Slc22a17 – Solute carrier family 22 member 17 in Rattus norvegicus [Q9P290]

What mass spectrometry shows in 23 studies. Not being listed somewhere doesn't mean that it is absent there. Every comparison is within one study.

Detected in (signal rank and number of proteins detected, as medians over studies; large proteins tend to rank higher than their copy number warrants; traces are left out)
* spinal cord [#1100 of 5500 (4 studies, 860 to 1900)]
* oligodendrocyte precursor cells [#1400 of 3400 (1 study)]
* nucleus accumbens [#2200 of 5900 (2 studies, 1200 to 3200)]
* medial amygdala [#2100 of 4500 (1 study)]
* cortical neurons [#2300 of 4700 (1 study)]
* hippocampus [#3100 of 8000 (3 studies, 2600 to 3700)]
* brain [#2700 of 6100 (2 studies, 2100 to 3300)]
* cerebral cortex [#2400 of 3900 (1 study)]
* medial prefrontal cortex [#2600 of 4500 (1 study)]
* atrial cardiomyocytes [#2800 of 4400 (1 study)]
* trigeminal ganglion [#3300 of 4800 (1 study)]
* neurointermediate lobe of pituitary [#4200 of 7000 (1 study)]
* primitive heart tube [#4800 of 7100 (1 study)]
* INS-1E cells [#6500 of 10000 (1 study)]

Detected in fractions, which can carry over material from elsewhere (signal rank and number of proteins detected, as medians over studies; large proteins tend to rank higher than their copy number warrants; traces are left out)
* brain, synaptic vesicles [#490 of 3200 (1 study)]

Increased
* 1 day of differentiation vs undifferentiated myoblasts [membrane-enriched fraction of rat L6 myoblast cell line differentiated into myotubes]: 1.5-fold (n=3)
* 3 days of differentiation vs undifferentiated myoblasts [membrane-enriched fraction of rat L6 myoblast cell line differentiated into myotubes]: 1.6-fold (n=3)
* cryoapplication spinal cord injury site vs intact (15 h) [spinal cord of adult Sprague-Dawley rats]: 1.6-fold (n=2)

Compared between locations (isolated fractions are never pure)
* synaptic vesicle fraction vs synaptosome fraction [Rattus norvegicus brain]: 7.6-fold higher (n=3)
* membrane fraction vs total lysate [Rattus norvegicus INS-1E cells]: 1.8-fold higher (n=3)